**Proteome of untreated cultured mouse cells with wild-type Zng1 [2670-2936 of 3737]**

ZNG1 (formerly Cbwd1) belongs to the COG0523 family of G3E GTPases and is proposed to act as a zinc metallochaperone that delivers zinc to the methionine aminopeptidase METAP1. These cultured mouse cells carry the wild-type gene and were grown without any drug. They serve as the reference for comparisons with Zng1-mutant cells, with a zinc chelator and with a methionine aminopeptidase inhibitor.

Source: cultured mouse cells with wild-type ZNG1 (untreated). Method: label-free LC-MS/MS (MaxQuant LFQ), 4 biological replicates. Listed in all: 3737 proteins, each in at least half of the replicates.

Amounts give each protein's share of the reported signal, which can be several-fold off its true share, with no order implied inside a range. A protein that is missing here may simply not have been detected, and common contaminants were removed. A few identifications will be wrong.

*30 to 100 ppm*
Abcb7 – Iron-sulfur clusters transporter ABCB7, mitochondrial [Q61102]
Ablim1 – Actin-binding LIM protein 1 [Q8K4G5]
Acadsb – Short/branched chain specific acyl-CoA dehydrogenase, mitochondrial [Q9DBL1]
Acbd3 – Golgi resident protein GCP60 [Q8BMP6]
Acot8 – Acyl-coenzyme A thioesterase 8 [P58137]
Acsl3 – Fatty acid CoA ligase Acsl3 [Q9CZW4]
Acy1 – Aminoacylase-1 [Q99JW2]
Acyp1 – Acylphosphatase-1 [P56376]
Afap1 – Actin filament-associated protein 1 [Q80YS6]
Afg3l2 – Mitochondrial inner membrane m-AAA protease component AFG3L2 [Q8JZQ2]
Aftph – Aftiphilin [Q80WT5]
Ampd2 – AMP deaminase 2 [Q9DBT5]
Ap2s1 – AP-2 complex subunit sigma [P62743]
Apoo – MICOS complex subunit Mic26 [Q9DCZ4]
Appbp2 – Amyloid protein-binding protein 2 [Q9DAX9]
Appl1 – DCC-interacting protein 13-alpha [Q8K3H0]
Arl6ip1 – ADP-ribosylation factor-like protein 6-interacting protein 1 [Q9JKW0]
Ash2l – Set1/Ash2 histone methyltransferase complex subunit ASH2 [Q91X20]
Atad2 – ATPase family AAA domain-containing protein 2 [Q8CDM1]
Atg4b – Cysteine protease ATG4B [Q8BGE6]
Atp6ap2 – Renin receptor [Q9CYN9]
Aup1 – Lipid droplet-regulating VLDL assembly factor AUP1 [P70295]
Aurka – Aurora kinase A [P97477]
Brcc3 – Lys-63-specific deubiquitinase BRCC36 [P46737]
Brd4 – Bromodomain-containing protein 4 [Q9ESU6]
Bst1 – ADP-ribosyl cyclase/cyclic ADP-ribose hydrolase 2 [Q64277]
Bud23 – 18S rRNA (guanine-N(7))-methyltransferase [Q9CY21]
Cbr3 – Carbonyl reductase [NADPH] 3 [Q8K354]
Ccdc137 – Coiled-coil domain-containing protein 137 [Q8R0K4]
Cdc123 – Translation initiation factor eIF2 assembly protein [Q8CII2]
Cert1 – Ceramide transfer protein [Q9EQG9]
Cggbp1 – CGG triplet repeat-binding protein 1 [Q8BHG9]
Chd8 – Chromodomain-helicase-DNA-binding protein 8 [Q09XV5]
Chka – Choline kinase alpha [O54804]
Ciao1 – Probable cytosolic iron-sulfur protein assembly protein CIAO1 [Q99KN2]
Clpb – Mitochondrial disaggregase [Q60649]
Cnot2 – CCR4-NOT transcription complex subunit 2 [Q8C5L3]
Cnot4 – CCR4-NOT transcription complex subunit 4 [Q8BT14]
Copg2 – Coatomer subunit gamma-2 [Q9QXK3]
Cops7b – COP9 signalosome complex subunit 7b [Q8BV13]
Cotl1 – Coactosin-like protein [Q9CQI6]
Cpd – Carboxypeptidase D [O89001]
Cpped1 – Serine/threonine-protein phosphatase CPPED1 [Q8BFS6]
Cpsf7 – Cleavage and polyadenylation specificity factor subunit 7 [Q8BTV2]
Creb1 – Cyclic AMP-responsive element-binding protein 1 [Q01147]
Csk – Tyrosine-protein kinase CSK [P41241]
Cstf3 – Cleavage stimulation factor subunit 3 [Q99LI7]
Cttnbp2nl – CTTNBP2 N-terminal-like protein [Q99LJ0]
Cwc27 – Spliceosome-associated protein CWC27 homolog [Q3TKY6]
Cybc1 – Cytochrome b-245 chaperone 1 [Q3TYS2]
Dcaf13 – DDB1- and CUL4-associated factor 13 [Q6PAC3]
Dcp1a – mRNA-decapping enzyme 1A [Q91YD3]
Ddrgk1 – DDRGK domain-containing protein 1 [Q80WW9]
Ddx49 – Probable ATP-dependent RNA helicase DDX49 [Q4FZF3]
Dennd10 – DENN domain-containing protein 10 [Q9D8N2]
Dhps – Deoxyhypusine synthase [Q3TXU5]
Dhx29 – ATP-dependent RNA helicase DHX29 [Q6PGC1]
Dido1 – Death-inducer obliterator 1 [Q8C9B9]
Dip2b – Disco-interacting protein 2 homolog B [Q3UH60]
Dnajb12 – DnaJ homolog subfamily B member 12 [Q9QYI4]
Dusp9 – Dual specificity protein phosphatase [Q7TNL7]
Ecd – Protein ecdysoneless homolog [Q9CS74]
Edc3 – Enhancer of mRNA-decapping protein 3 [Q8K2D3]
Eed – Polycomb protein EED [Q921E6]
Efhd1 – EF-hand domain-containing protein D1 [Q9D4J1]
Eif4g3 – Eukaryotic translation initiation factor 4 gamma 3 [Q80XI3]
Elmo3 – Engulfment and cell motility protein 3 [Q8BYZ7]
Elp3 – Elongator complex protein 3 [Q9CZX0]
Endod1 – Endonuclease domain-containing 1 protein [Q8C522]
Ergic3 – Endoplasmic reticulum-Golgi intermediate compartment protein 3 [Q9CQE7]
Evpl – Envoplakin [Q9D952]
Fads1 – Acyl-CoA (8-3)-desaturase [Q920L1]
Fam83h – Protein FAM83H [Q148V8]
Farp1 – FERM, ARHGEF and pleckstrin domain-containing protein 1 [F8VPU2]
Fhl3 – Four and a half LIM domains protein 3 [Q9R059]
Flot2 – Flotillin-2 [Q60634]
Fosl2 – Fos-related antigen 2 [P47930]
Fto – Alpha-ketoglutarate-dependent dioxygenase FTO [Q8BGW1]
Gfm2 – Ribosome-releasing factor 2, mitochondrial [Q8R2Q4]
Ghitm – Growth hormone-inducible transmembrane protein [Q91VC9]
Glmn – Glomulin [Q8BZM1]
Glyr1 – Cytokine-like nuclear factor N-PAC [Q922P9]
Gnl1 – Guanine nucleotide-binding protein-like 1 [P36916]
Gnl3l – Guanine nucleotide-binding protein-like 3-like protein [Q6PGG6]
Gns – N-acetylglucosamine-6-sulfatase [Q8BFR4]
Golm1 – Golgi membrane protein 1 [Q91XA2]
Gpat3 – Glycerol-3-phosphate acyltransferase 3 [Q8C0N2]
Gpkow – G-patch domain and KOW motifs-containing protein [Q56A08]
Grk2 – Beta-adrenergic receptor kinase 1 [Q99MK8]
Gsdma – Gasdermin-A [Q9EST1]
Gstm5 – Glutathione S-transferase Mu 5 [P48774]
Gtf3c1 – General transcription factor 3C polypeptide 1 [Q8K284]
Guk1 – Guanylate kinase [Q64520]
H2-K1 – H-2 class I histocompatibility antigen, K-B alpha chain [P01901]
Hccs – Holocytochrome c-type synthase [P53702]
Herc4 – Probable E3 ubiquitin-protein ligase HERC4 [Q6PAV2]
Hmgcl – Hydroxymethylglutaryl-CoA lyase, mitochondrial [P38060]
Hs2st1 – Heparan sulfate 2-O-sulfotransferase 1 [Q8R3H7]
Ints11 – Integrator complex subunit 11 [Q9CWS4]
Ints14 – Integrator complex subunit 14 [Q8R3P6]
Ints5 – Integrator complex subunit 5 [Q8CHT3]
Ints9 – Integrator complex subunit 9 [Q8K114]
Irgm1 – Immunity-related GTPase family M protein 1 [Q60766]
Itch – E3 ubiquitin-protein ligase Itchy [Q8C863]
Itga6 – Integrin alpha-6 [Q61739]
Itpr3 – Inositol 1,4,5-trisphosphate-gated calcium channel ITPR3 [P70227]
Junb – Transcription factor JunB [P09450]
Kdm3b – Lysine-specific demethylase 3B [Q6ZPY7]
Keap1 – Kelch-like ECH-associated protein 1 [Q9Z2X8]
Knstrn – Small kinetochore-associated protein [Q9D9Z1]
Kntc1 – Kinetochore-associated protein 1 [Q8C3Y4]
Kri1 – Protein KRI1 homolog [Q8VDQ9]
Lamtor2 – Ragulator complex protein LAMTOR2 [Q9JHS3]
Lancl2 – LanC-like protein 2 [Q9JJK2]
Laptm4a – Lysosomal-associated transmembrane protein 4A [Q60961]
Lias – Lipoyl synthase, mitochondrial [Q99M04]
Lsr – Lipolysis-stimulated lipoprotein receptor [Q99KG5]
Map3k20 – Mitogen-activated protein kinase kinase kinase 20 [Q9ESL4]
Mboat7 – Membrane-bound acylglycerophosphatidylinositol O-acyltransferase MBOAT7 [Q8CHK3]
Mcat – Malonyl-CoA-acyl carrier protein transacylase, mitochondrial [Q8R3F5]
Mccc2 – Methylcrotonoyl-CoA carboxylase beta chain, mitochondrial [Q3ULD5]
Mecr – Enoyl-[acyl-carrier-protein] reductase, mitochondrial [Q9DCS3]
Med14 – Mediator of RNA polymerase II transcription subunit 14 [A2ABV5]
Memo1 – Protein MEMO1 [Q91VH6]
Mgme1 – Mitochondrial genome maintenance exonuclease 1 [Q9CXC3]
Mmgt1 – ER membrane protein complex subunit 5 [Q8K273]
Morf4l2 – Mortality factor 4-like protein 2 [Q9R0Q4]
Mprip – Myosin phosphatase Rho-interacting protein [Q5SWZ5]
Mrpl13 – Large ribosomal subunit protein uL13m [Q9D1P0]
Mrpl28 – Large ribosomal subunit protein bL28m [Q9D1B9]
Mrpl3 – Large ribosomal subunit protein uL3m [Q99N95]
Mrpl4 – Large ribosomal subunit protein uL4m [Q9DCU6]
Mrpl44 – Large ribosomal subunit protein mL44 [Q9CY73]
Mrps11 – Small ribosomal subunit protein uS11m [Q9DCA2]
Mrps16 – Small ribosomal subunit protein bS16m [Q9CPX7]
Mrps18a – Large ribosomal subunit protein mL66 [Q99N85]
Mrps21 – Small ribosomal subunit protein bS21m [P58059]
Mrps23 – Small ribosomal subunit protein mS23 [Q8VE22]
Mrps31 – Small ribosomal subunit protein mS31 [Q61733]
Mrrf – Ribosome-recycling factor, mitochondrial [Q9D6S7]
Mvk – Mevalonate kinase [Q9R008]
Myo1b – Unconventional myosin-Ib [P46735]
Myo6 – Unconventional myosin-VI [Q64331]
Naa30 – N-alpha-acetyltransferase 30 [Q8CES0]
Naf1 – H/ACA ribonucleoprotein complex non-core subunit NAF1 [Q3UMQ8]
Ncapg2 – Condensin-2 complex subunit G2 [Q6DFV1]
Ncdn – Neurochondrin [Q9Z0E0]
Ndufb8 – NADH dehydrogenase [ubiquinone] 1 beta subcomplex subunit 8, mitochondrial [Q9D6J5]
Nelfb – Negative elongation factor B [Q8C4Y3]
Nelfcd – Negative elongation factor D [Q922L6]
Nfs1 – Cysteine desulfurase [Q9Z1J3]
Nfxl1 – Nuclear transcription factor, X-box binding-like 1 [E9Q8I7]
Nhsl3 – NHS-like protein 3 [A2A7S8]
Nit1 – Deaminated glutathione amidase [Q8VDK1]
Nle1 – Notchless protein homolog 1 [Q8VEJ4]
Nol10 – Nucleolar protein 10 [Q5RJG1]
Nom1 – Nucleolar MIF4G domain-containing protein 1 [Q3UFM5]
Nras – GTPase NRas [P08556]
Nxt1 – NTF2-related export protein 1 [Q9QZV9]
Osbpl9 – Oxysterol-binding protein-related protein 9 [A2A8Z1]
Otud4 – OTU domain-containing protein 4 [B2RRE7]
Oxr1 – Oxidation resistance protein 1 [Q4KMM3]
Pak4 – Serine/threonine-protein kinase PAK 4 [Q8BTW9]
Pde12 – 2',5'-phosphodiesterase 12 [Q3TIU4]
Pdlim4 – PDZ and LIM domain protein 4 [P70271]
Phc2 – Polyhomeotic-like protein 2 [Q9QWH1]
Phldb2 – Pleckstrin homology-like domain family B member 2 [Q8K1N2]
Pigt – GPI-anchor transamidase component PIGT [Q8BXQ2]
Pla2g4a – Cytosolic phospholipase A2 [P47713]
Plekhg3 – Pleckstrin homology domain-containing family G member 3 [Q4VAC9]
Plgrkt – Plasminogen receptor (KT) [Q9D3P8]
Pnkp – Bifunctional polynucleotide phosphatase/kinase [Q9JLV6]
Polr1b – DNA-directed RNA polymerase I subunit RPA2 [P70700]
Pom121 – Nuclear envelope pore membrane protein POM 121 [Q8K3Z9]
Pon2 – Serum paraoxonase/arylesterase 2 [Q62086]
Ppa2 – Inorganic pyrophosphatase 2, mitochondrial [Q91VM9]
Ppfia1 – Ppfia1 protein [B2RXW8]
Ppie – Peptidyl-prolyl cis-trans isomerase E [Q9QZH3]
Ppp2r5c – Serine/threonine-protein phosphatase 2A 56 kDa regulatory subunit gamma isoform [Q60996]
Ppwd1 – Peptidylprolyl isomerase domain and WD repeat-containing protein 1 [Q8CEC6]
Prkaca – cAMP-dependent protein kinase catalytic subunit alpha [P05132]
Prkra – Interferon-inducible double-stranded RNA-dependent protein kinase activator A [Q9WTX2]
Prkrip1 – PRKR-interacting protein 1 [Q9CWV6]
Proser2 – Proline and serine-rich protein 2 [Q8C5R2]
Prrc1 – Protein PRRC1 [Q3UPH1]
Psme3ip1 – PSME3-interacting protein [Q91WE2]
Q91V76 – Ester hydrolase C11orf54 homolog
Q91Z58 – Uncharacterized protein C6orf132 homolog
Rab34 – Ras-related protein Rab-34 [Q64008]
Rab5b – Ras-related protein Rab-5B [P61021]
Rabepk – Rab9 effector protein with kelch motifs [Q8VCH5]
Rbbp5 – Retinoblastoma-binding protein 5 [Q8BX09]
Rbm15 – RNA-binding protein 15 [Q0VBL3]
Rbm26 – RNA-binding protein 26 [Q6NZN0]
Rdh10 – Retinol dehydrogenase 10 [Q8VCH7]
Retreg1 – Reticulophagy regulator 1 [Q8VE91]
Rexo4 – RNA exonuclease 4 [Q6PAQ4]
Riok1 – Serine/threonine-protein kinase RIO1 [Q922Q2]
Riok2 – Serine/threonine-protein kinase RIO2 [Q9CQS5]
Ripk1 – Receptor-interacting serine/threonine-protein kinase 1 [Q60855]
Rnaseh2b – Ribonuclease H2 subunit B [Q80ZV0]
Rnf20 – E3 ubiquitin-protein ligase BRE1A [Q5DTM8]
Rpia – Ribose-5-phosphate isomerase [P47968]
Rpp25l – Ribonuclease P protein subunit p25-like protein [Q99JH1]
Rps19bp1 – Active regulator of SIRT1 [Q8C6B9]
Rragc – Ras-related GTP-binding protein C [Q99K70]
Rrp1b – Ribosomal RNA processing protein 1 homolog B [Q91YK2]
Rtn1 – Reticulon-1 [Q8K0T0]
Sarg – Specifically androgen-regulated gene protein [Q8BI29]
Scrn2 – Secernin-2 [Q8VCA8]
Sde2 – Splicing regulator SDE2 [Q8K1J5]
Sec62 – Translocation protein SEC62 [Q8BU14]
Sh2d4a – SH2 domain-containing protein 4A [Q9D7V1]
Shoc2 – Leucine-rich repeat protein SHOC-2 [O88520]
Sirt2 – NAD-dependent protein deacetylase sirtuin-2 [Q8VDQ8]
Skt – Sickle tail protein [A2AQ25]
Slc4a7 – Sodium bicarbonate cotransporter 3 [Q8BTY2]
Slco2a1 – Solute carrier organic anion transporter family member 2A1 [Q9EPT5]
Smap1 – Stromal membrane-associated protein 1 [Q91VZ6]
Snx4 – Sorting nexin-4 [Q91YJ2]
Spats2 – Spermatogenesis-associated serine-rich protein 2 [Q8K1N4]
Srek1 – Splicing regulatory glutamine/lysine-rich protein 1 [Q8BZX4]
Stag2 – Cohesin subunit SA-2 [O35638]
Stk10 – Serine/threonine-protein kinase 10 [O55098]
Stxbp3 – Syntaxin-binding protein 3 [Q60770]
Sult2b1 – Sulfotransferase 2B1 [O35400]
Swi5 – DNA repair protein SWI5 homolog [Q8K3D3]
Synrg – Synergin gamma [Q5SV85]
Tbc1d10a – TBC1 domain family member 10A [P58802]
Tbc1d4 – TBC1 domain family member 4 [Q8BYJ6]
Tcf25 – Ribosome quality control complex subunit TCF25 [Q8R3L2]
Tex264 – Testis-expressed protein 264 homolog [E9Q137]
Tfam – Transcription factor A, mitochondrial [P40630]
Thg1l – Probable tRNA(His) guanylyltransferase [Q9CY52]
Thoc1 – THO complex subunit 1 [Q8R3N6]
Tma16 – Translation machinery-associated protein 16 [Q9CR02]
Tmem109 – Voltage-gated monoatomic cation channel TMEM109 [Q3UBX0]
Tnfaip2 – Tumor necrosis factor alpha-induced protein 2 [Q61333]
Trrap – Transformation/transcription domain-associated protein [Q80YV3]
Ttk – Dual specificity protein kinase TTK [P35761]
Uba5 – Ubiquitin-like modifier-activating enzyme 5 [Q8VE47]
Ube2g1 – Ubiquitin-conjugating enzyme E2 G1 [P62254]
Ube2g2 – Ubiquitin-conjugating enzyme E2 G2 [P60605]
Ube2q1 – Ubiquitin-conjugating enzyme E2 Q1 [Q7TSS2]
Ube2v2 – Ubiquitin-conjugating enzyme E2 variant 2 [Q9D2M8]
Ubxn7 – UBX domain-containing protein 7 [Q6P5G6]
Ufl1 – E3 UFM1-protein ligase 1 [Q8CCJ3]
Upf2 – Regulator of nonsense transcripts 2 [A2AT37]
Urah – 5-hydroxyisourate hydrolase [Q9CRB3]
Utp4 – U3 small nucleolar RNA-associated protein 4 homolog [Q8R2N2]
Vps13c – Intermembrane lipid transfer protein VPS13C [Q8BX70]
Vps35l – VPS35 endosomal protein-sorting factor-like [Q8BWQ6]
Vps45 – Vacuolar protein sorting-associated protein 45 [P97390]
Wapl – Wings apart-like protein homolog [Q65Z40]
Washc4 – WASH complex subunit 4 [Q3UMB9]
Wdr45b – WD repeat domain phosphoinositide-interacting protein 3 [Q9CR39]
Wdr54 – WD repeat-containing protein 54 [Q9R0D8]
Wdr55 – WD repeat-containing protein 55 [Q9CX97]
Wdr75 – WD repeat-containing protein 75 [Q3U821]
Wipf2 – WAS/WASL-interacting protein family member 2 [Q6PEV3]
Wrnip1 – ATPase WRNIP1 [Q91XU0]
Wtap – Pre-mRNA-splicing regulator WTAP [Q9ER69]
Ythdc2 – 3'-5' RNA helicase YTHDC2 [B2RR83]
Zc3h11a – Zinc finger CCCH domain-containing protein 11A [Q6NZF1]
Zc3h4 – Zinc finger CCCH domain-containing protein 4 [Q6ZPZ3]
Znf593 – Zinc finger protein 593 [Q9DB42]
Zwilch – Protein zwilch homolog [Q8R060]